Proximity labelling (BioID) of the pseudokinase SCYL1 in human MCF-7 breast cancer cells

SCYL1 is a catalytically inactive kinase-like protein that sits mainly at the Golgi apparatus. It is phosphorylated by mTORC1 on Ser754, which helps keep it at the Golgi. Wild-type SCYL1 fused to the biotin ligase BirA was re-expressed from an inducible construct in SCYL1 knockout MCF-7 cells. Biotinylated neighbouring proteins were captured on streptavidin and compared with those labelled by BirA alone, using SILAC.

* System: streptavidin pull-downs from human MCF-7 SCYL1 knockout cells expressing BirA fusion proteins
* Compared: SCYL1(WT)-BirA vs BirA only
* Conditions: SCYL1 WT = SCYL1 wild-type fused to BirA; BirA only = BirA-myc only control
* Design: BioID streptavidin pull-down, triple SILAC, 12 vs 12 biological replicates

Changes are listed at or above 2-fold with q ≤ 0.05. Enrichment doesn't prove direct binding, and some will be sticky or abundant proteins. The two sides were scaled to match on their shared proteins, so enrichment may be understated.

Of 2853 proteins tested, 17 were enriched.

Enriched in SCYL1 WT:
* SCYL1 – N-terminal kinase-like protein [26×, 12/12 agree, q=5e-16]
* EBAG9 – Receptor-binding cancer antigen expressed on SiSo cells [3.8×, 6/6 agree, q=0.0005]
* GOLGB1 – Golgin subfamily B member 1 [3.3×, 12/12 agree, q=2e-07]
* SCYL3 – Protein-associating with the carboxyl-terminal domain of ezrin [3×, 11/12 agree, q=0.0002]
* SLC16A1 – Monocarboxylate transporter 1 [2.9×, 12/12 agree, q=5e-05]
* TRIP11 – Thyroid receptor-interacting protein 11 [2.6×, 12/12 agree, q=1e-05]
* GORAB – RAB6-interacting golgin [2.5×, 7/9 agree, q=0.02]
* SEC31A – Protein transport protein Sec31A [2.4×, 12/12 agree, q=4e-06]
* ARCN1 – Coatomer subunit delta [2.3×, 12/12 agree, q=7e-10]
* ANKRD28 – Serine/threonine-protein phosphatase 6 regulatory ankyrin repeat subunit A [2.3×, 12/12 agree, q=4e-08]
* GOLGA5 – Golgin subfamily A member 5 [2.3×, 12/12 agree, q=1e-05]
* COPG2 – Coatomer subunit gamma-2 [2.2×, 12/12 agree, q=2e-07]
* ELAPOR1 – Endosome/lysosome-associated apoptosis and autophagy regulator 1 [2.2×, 12/12 agree, q=1e-05]
* NAP1L1 – Nucleosome assembly protein 1-like 1 [2.2×, 12/12 agree, q=0.004]
* VPS13B – Intermembrane lipid transfer protein VPS13B [2.1×, 12/12 agree, q=1e-05]
* VMA12 – Vacuolar ATPase assembly protein VMA12 [2.1×, 5/7 agree, q=0.04]
* ACBD3 – Golgi resident protein GCP60 [2.1×, 12/12 agree, q=0.0001]

Besides the bait, many of the most enriched proteins are Golgi residents and vesicle coat components: the golgins GOLGB1, TRIP11 and GOLGA5, the RAB6-interacting golgin GORAB, ACBD3, the COPI subunits ARCN1 and COPG2, and the COPII coat protein SEC31A. This fits the known role of SCYL1 in COPI-dependent Golgi trafficking. BioID reports proteins close to an overexpressed fusion protein rather than direct binding partners.